Title: Plexin-B2 (Plxnb2) in Mus musculus [B2RXS4] (entries 1 to 204 of 409)

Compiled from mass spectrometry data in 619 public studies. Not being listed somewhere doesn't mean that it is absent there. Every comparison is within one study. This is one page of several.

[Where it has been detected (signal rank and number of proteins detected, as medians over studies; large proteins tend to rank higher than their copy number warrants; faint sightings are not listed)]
- cortical astrocytes | rank 170 of 6500 (1 study)
- colon epithelium (Mus musculus with Citrobacter rodentium) | rank 260 of 6300 (1 study)
- embryo head | rank 320 of 7400 (1 study)
- podocytes | rank 300 of 5500 (2 studies, 210 to 400)
- dorsal root ganglion macrophages | rank 190 of 1900 (1 study)
- preosteoclasts | rank 390 of 5600 (1 study)
- glomeruli | rank 530 of 9700 (1 study)
- N9 microglia | rank 420 of 6300 (1 study)
- lung fibroblasts | rank 460 of 7100 (1 study)
- pulmonary artery smooth muscle cells | rank 280 of 2200 (1 study)
- MII oocytes | rank 500 of 5200 (3 studies, 410 to 780)
- KPK cells | rank 420 of 3700 (1 study)
- B16 cells | rank 540 of 5600 (1 study)
- kidney glomerulus | rank 690 of 8800 (1 study)
- spinal cord neural stem cells | rank 560 of 5400 (1 study)
- KP-1 cells | rank 490 of 3600 (1 study)
- blood serum | rank 180 of 520 (1 study)
- colon epithelial cells | rank 570 of 4700 (5 studies, 300 to 770)
- lymph node fibroblastic reticular cells | rank 440 of 2800 (1 study)
- alveolar type 2 cells | rank 540 of 3700 (1 study)
- ML-1 cells | rank 740 of 7000 (1 study)
- small intestine epithelium | rank 590 of 4200 (2 studies, 550 to 630)
- cortical cultures | rank 600 of 4200 (1 study)
- late 2-cell embryo | rank 690 of 5200 (2 studies, 500 to 880)
- mesangial cells | rank 560 of 3500 (1 study)
- cortical cultures (Mus musculus with Human alphaherpesvirus 1) | rank 620 of 4100 (1 study)
- late 1-cell embryo | rank 720 of 5200 (2 studies, 520 to 910)
- 4-cell embryo | rank 600 of 3600 (2 studies, 520 to 670)
- fibroblasts | rank 790 of 6400 (2 studies, 410 to 1200)
- skin fibroblasts | rank 740 of 5400 (1 study)
- mIMCD-3 cells | rank 720 of 5100 (2 studies, 560 to 880)
- CLU177 cells | rank 660 of 4100 (1 study)
- NCU10K cells | rank 620 of 3600 (1 study)
- pericytes | rank 750 of 5000 (1 study)
- hepatocytes | rank 870 of 6600 (3 studies, 200 to 1400)
- submandibular gland | rank 670 of 3900 (1 study)
- iKras PDAC cells | rank 770 of 5100 (1 study)
- J774A.1 cells | rank 850 of 5900 (1 study)
- kidney medullary cells | rank 730 of 4200 (1 study)
- NSC-34 cells | rank 900 of 6300 (1 study)
- full-grown oocytes | rank 660 of 3200 (2 studies, 530 to 800)
- immortalized macrophages | rank 820 of 4900 (1 study)
- RAW264.7 cells | rank 820 of 4900 (5 studies, 770 to 1200)
- circle of Willis | rank 740 of 4000 (1 study)
- thalamus | rank 1100 of 8800 (1 study)
- neural stem cells | rank 760 of 4000 (3 studies, 470 to 1800)
- MH22a cells | rank 970 of 6300 (1 study)
- MEF cells | rank 880 of 5100 (1 study)
- oocytes | rank 660 of 2800 (6 studies, 180 to 3400)
- neocortex | rank 900 of 5100 (1 study)
- bone marrow-derived macrophages | rank 890 of 5100 (11 studies, middle half 400 to 1300)
- back skin dermis | rank 560 of 1900 (1 study)
- liver sinusoidal endothelial cells | rank 1100 of 6500 (1 study)
- 8-cell embryo | rank 650 of 2400 (3 studies, 320 to 1100)
- jejunum | rank 980 of 5400 (3 studies, 720 to 2200)
- cerebrospinal fluid | rank 440 of 1100 (7 studies, 250 to 510)
- germinal vesicle oocytes | rank 830 of 3800 (2 studies, 660 to 1000)
- LLC cells | rank 1000 of 5500 (1 study)
- forebrain | rank 1200 of 7600 (1 study)
- lung adenocarcinoma cells | rank 1000 of 5500 (1 study)
- pancreatic cancer cells | rank 1200 of 7100 (1 study)
- macrophages | rank 1000 of 5500 (2 studies)
- intestinal epithelial cells | rank 1200 of 7300 (1 study)
- cultured microglia | rank 1200 of 7000 (1 study)
- 1-cell embryo | rank 740 of 2500 (1 study)
- TtT/GF cells | rank 660 of 2000 (1 study)
- distal colon | rank 1100 of 6000 (1 study)
- cortical neurons (Mus musculus with West Nile virus) | rank 1000 of 4800 (1 study)
- immortalized bone marrow-derived macrophages | rank 1000 of 4400 (5 studies, 870 to 2000)
- sublingual gland | rank 940 of 3900 (1 study)
- somites | rank 1300 of 7500 (1 study)
- blood plasma | rank 580 of 1400 (3 studies, 570 to 1500)
- hepatoma cells | rank 1400 of 8600 (1 study)
- microglia | rank 1200 of 5600 (10 studies, middle half 1100 to 1300)
- anterior presomitic mesoderm | rank 1400 of 7500 (1 study)
- GT1-7 cells | rank 960 of 3700 (1 study)
- thoracic aorta | rank 1400 of 7900 (1 study)
- proximal colon | rank 1200 of 5900 (1 study)
- E0771 cells | rank 1200 of 6000 (1 study)
- heart left ventricle | rank 1100 of 5000 (3 studies, 580 to 1700)
- RAW264.7 cells (Mus musculus with Streptococcus suis) | rank 860 of 2800 (1 study)
- cortical neurons | rank 1200 of 5800 (6 studies, 580 to 2600)
- diaphragm | rank 1300 of 6100 (1 study)
- testis | rank 1300 of 6600 (6 studies, 780 to 3300)
- gastric epithelial cells | rank 1100 of 4400 (1 study)
- neural retina | rank 1300 of 6200 (2 studies, 940 to 1700)
- calvarial osteoblasts | rank 1200 of 4800 (1 study)
- 2-cell embryo | rank 790 of 2200 (1 study)
- ileum | rank 1000 of 3800 (2 studies, 780 to 1300)
- posterior presomitic mesoderm | rank 1400 of 7400 (1 study)
- hippocampal neurons | rank 1400 of 7300 (2 studies, 1200 to 1700)
- embryo | rank 1300 of 5400 (2 studies, 820 to 1700)
- tendon | rank 930 of 3000 (2 studies, 260 to 1600)
- ear dermis | rank 760 of 2000 (1 study)
- LM3 cells | rank 1300 of 5800 (1 study)
- MIN6 cells | rank 1300 of 5600 (2 studies, 870 to 1700)
- bone marrow inflammatory monocytes | rank 1400 of 6700 (1 study)
- cortical thymic epithelial cells | rank 940 of 2900 (1 study)
- lung tumor | rank 1300 of 5500 (1 study)
- cortico-hippocampal neurons | rank 1100 of 3800 (1 study)
- bone marrow monocytes | rank 1100 of 4100 (1 study)
- cerebral microvessels | rank 840 of 2300 (1 study)
- tail tendon | rank 870 of 2300 (1 study)
- intestinal crypts | rank 1100 of 3800 (2 studies, 840 to 1400)
- spinal cord macrophages | rank 1700 of 8400 (1 study)
- AML12 cells | rank 1200 of 4100 (3 studies, 830 to 1400)
- embryonic fibroblasts | rank 1300 of 5000 (25 studies, middle half 900 to 1600)
- retina | rank 1200 of 4400 (13 studies, middle half 970 to 1800)
- B16-F10 cells | rank 1600 of 7400 (1 study)
- C2C12 cells | rank 1400 of 6100 (2 studies, 1400 to 1500)
- cancer-associated fibroblasts | rank 1400 of 5500 (1 study)
- peritoneal exudate cells | rank 1300 of 4700 (1 study)
- splenic red pulp macrophages | rank 1500 of 6400 (1 study)
- kidney | rank 1300 of 5100 (26 studies, middle half 980 to 1700)
- pancreatic islets | rank 1400 of 5900 (5 studies, 710 to 2000)
- tenocytes | rank 1500 of 6200 (1 study)
- glomerulus | rank 1200 of 4200 (5 studies, 530 to 1700)
- colon (Mus musculus with Citrobacter rodentium) | rank 1300 of 4700 (1 study)
- astrocytes | rank 1600 of 6800 (2 studies, 820 to 2400)
- embryonic cerebral cortex | rank 1500 of 6200 (2 studies, 1200 to 1800)
- blastocyst | rank 1300 of 4400 (3 studies, 1000 to 3000)
- head | rank 1500 of 5800 (1 study)
- dorsal root ganglion | rank 1800 of 7900 (3 studies, 1600 to 2200)
- renal proximal tubule cells | rank 900 of 2000 (1 study)
- bronchoalveolar lavage fluid | rank 870 of 1900 (2 studies, 580 to 1200)
- cecum | rank 1300 of 4200 (1 study)
- kidney tubules | rank 1600 of 6100 (2 studies, 1300 to 1800)
- aortic arch | rank 830 of 1700 (1 study)
- peritoneal macrophages | rank 1700 of 6800 (1 study)
- IMG microglial cells | rank 1800 of 7700 (2 studies, 1400 to 2300)
- colon | rank 1200 of 3400 (11 studies, middle half 1100 to 1800)
- spleen | rank 1700 of 7000 (10 studies, middle half 1600 to 3200)
- paw skin | rank 1700 of 6900 (2 studies, 1400 to 2000)
- morula | rank 1400 of 4300 (2 studies, 700 to 2000)
- BMA3.1A7 cells | rank 1500 of 5500 (1 study)
- sperm | rank 1400 of 4700 (2 studies, 1000 to 1800)
- cardiomyocytes | rank 1300 of 3900 (2 studies, 1100 to 1600)
- intestinal organoids | rank 1400 of 4600 (3 studies, 1400 to 2100)
- BV-2 cells | rank 1700 of 6100 (4 studies, 1200 to 2700)
- ovary | rank 1800 of 6900 (2 studies, 1400 to 2200)
- stomach | rank 1900 of 7700 (3 studies, 1600 to 2100)
- lung | rank 1700 of 5700 (19 studies, middle half 840 to 2200)
- skin | rank 1700 of 5500 (2 studies, 1200 to 2100)
- type II pneumocytes | rank 900 of 1600 (1 study)
- inhibitory forebrain neurons | rank 1400 of 3800 (1 study)
- cardiac outflow tract | rank 1800 of 6200 (1 study)
- mini-oocytes | rank 1800 of 6000 (1 study)
- primary myoblasts | rank 1600 of 5000 (2 studies, 1000 to 2200)
- pancreatic cancer organoids | rank 1600 of 5100 (1 study)
- cornea | rank 770 of 1100 (1 study)
- cultured hippocampal neurons | rank 1500 of 4400 (1 study)
- cerebellum | rank 1700 of 5500 (9 studies, middle half 1300 to 1900)
- pancreatic epithelial cells | rank 1700 of 5400 (1 study)
- lens fiber cells | rank 1100 of 2300 (1 study)
- reprogrammed hepatocytes | rank 1500 of 3800 (1 study)
- liver | rank 1700 of 5200 (73 studies, middle half 1300 to 2200)
- large intestine | rank 2000 of 7300 (1 study)
- MPC3 cells | rank 1200 of 2500 (1 study)
- fetal liver HSPCs | rank 1500 of 3800 (1 study)
- NIH-3T3 cells | rank 1800 of 5300 (6 studies, 820 to 2000)
- left atrium | rank 1800 of 5300 (2 studies, 1400 to 2100)
- metaphase II oocytes | rank 980 of 1600 (1 study)
- cortex | rank 2000 of 6700 (1 study)
- aorta | rank 1600 of 4600 (2 studies, 1400 to 1900)
- mixed forebrain culture | rank 1400 of 3300 (1 study)
- right atrium | rank 1800 of 5500 (2 studies, 1500 to 2100)
- peritoneal mast cells | rank 1700 of 4700 (1 study)
- small cell lung cancer cells | rank 1900 of 5700 (1 study)
- 3T3-L1 adipocytes | rank 1300 of 3000 (1 study)
- intestine | rank 1900 of 6000 (4 studies, 720 to 2500)
- Y1 cells | rank 1400 of 3400 (1 study)
- retinal progenitor cells | rank 1700 of 4700 (1 study)
- spinal cord stem cell cultures | rank 1700 of 4900 (1 study)
- hippocampal slice culture | rank 1000 of 1800 (1 study)
- Purkinje cells | rank 1300 of 2600 (1 study)
- hypothalamus | rank 2000 of 6200 (4 studies, 1600 to 2700)
- suprachiasmatic nucleus | rank 980 of 1500 (1 study)
- AML cells | rank 1900 of 5600 (1 study)
- gonadal white adipocytes | rank 2200 of 7600 (1 study)
- osteoclasts | rank 1500 of 3400 (1 study)
- glomerular endothelial cells | rank 1600 of 4000 (1 study)
- back skin | rank 1600 of 3600 (1 study)
- sciatic nerve | rank 2100 of 6400 (5 studies, 1100 to 2600)
- brain endothelial cells | rank 1800 of 4900 (4 studies, 1300 to 2300)
- heart | rank 1700 of 4200 (25 studies, middle half 1400 to 2200)
- brain | rank 2000 of 5600 (37 studies, middle half 1500 to 2700)
- prefrontal cortex | rank 2000 of 5600 (4 studies, 1100 to 2600)
- muscle | rank 1600 of 3500 (1 study)
- hippocampus | rank 1900 of 5100 (26 studies, middle half 1600 to 2400)
- nucleus pulposus | rank 1800 of 4300 (1 study)
- forepaw | rank 1600 of 3500 (1 study)
- right ventricle | rank 1900 of 4900 (3 studies, 1700 to 2300)
- colon absorptive progenitor cells | rank 1100 of 1600 (1 study)
- EpH4 cells | rank 1200 of 1800 (1 study)
- left ventricle | rank 1900 of 4800 (5 studies, 1200 to 2500)
- C2C12 myotubes | rank 1700 of 3800 (3 studies, 740 to 2000)
- Hepa 1-6 cells | rank 2500 of 7800 (1 study)
- small intestine | rank 2200 of 6000 (2 studies, 2000 to 2300)
- liver-recruited macrophages | rank 1900 of 4600 (1 study)
- lens | rank 1600 of 3100 (2 studies, 1100 to 2000)
- superior mesenteric artery | rank 1400 of 2400 (1 study)
- liver endothelial cells | rank 1800 of 4100 (1 study)
- primary neurons | rank 2700 of 9200 (1 study)
- CGR8 cells | rank 2200 of 6000 (1 study)